## Sus scrofa OXSR1 Serine/threonine-protein kinase OSR1

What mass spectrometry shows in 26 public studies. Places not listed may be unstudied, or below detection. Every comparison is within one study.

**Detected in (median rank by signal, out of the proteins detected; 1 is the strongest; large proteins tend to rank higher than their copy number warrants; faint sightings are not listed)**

heart	no. 280 of 2400 (1 study)
pancreatic ductal organoids	no. 1100 of 8300 (1 study)
fermented sausage (Sus scrofa with Lactococcus lactis)	no. 680 of 1900 (1 study)
endometrium	no. 1100 of 5100 (1 study)
lung	no. 1100 of 4600 (1 study)
artery	no. 780 of 2100 (1 study)
left atrium	no. 1300 of 5200 (1 study)
right atrium	no. 1300 of 5200 (1 study)
right ventricle	no. 1300 of 5000 (1 study)
liver	no. 1500 of 5600 (1 study)
small intestine submucosa	no. 710 of 1300 (1 study)
heart left ventricle	no. 1200 of 3500 (1 study)
skeletal muscle	no. 1100 of 2600 (2 studies, 1000 to 1100)
kidney	no. 1200 of 3300 (1 study)
lung	no. 1500 of 4200 (2 studies, 1400 to 1600)
left ventricle	no. 1600 of 5000 (1 study)
vocal fold	no. 950 of 1600 (1 study)
sperm	no. 1000 of 1800 (1 study)
cecum	no. 1500 of 3500 (1 study)
granulosa cells	no. 1600 of 3700 (2 studies)
stomach fundus	no. 1300 of 2400 (1 study)
anterior pituitary cells	no. 2100 of 6400 (1 study)
pancreas	no. 2200 of 6500 (2 studies, 1200 to 3100)
distal colon	no. 1600 of 3200 (1 study)
lung upper lobe	no. 1500 of 2900 (1 study)
caudate nucleus	no. 2000 of 5100 (1 study)
lung lower lobe	no. 1600 of 3200 (1 study)
proximal colon	no. 1700 of 3500 (1 study)
adenohypophysis	no. 1600 of 2600 (1 study)
jejunum	no. 1800 of 3500 (1 study)
cerebral cortex	no. 2100 of 4600 (1 study)
muscle satellite cells	no. 1600 of 2700 (1 study)
airway leukocytes	no. 1600 of 2400 (1 study)